**Candida albicans ACP1 (Acyl carrier protein)**

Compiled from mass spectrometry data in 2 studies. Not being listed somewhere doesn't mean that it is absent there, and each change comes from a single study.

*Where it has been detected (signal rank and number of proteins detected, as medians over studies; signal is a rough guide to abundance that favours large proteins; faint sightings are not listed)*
- cultured cells [rank 1900 of 3800 (2 studies, 1400 to 2400)]

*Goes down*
- gid4 deletion vs wild type, 15 min copper stress — Candida albicans cells — 1.9-fold (n=3)
- 15 min copper stress vs before copper, wild type — Candida albicans cells — 1.9-fold (n=3)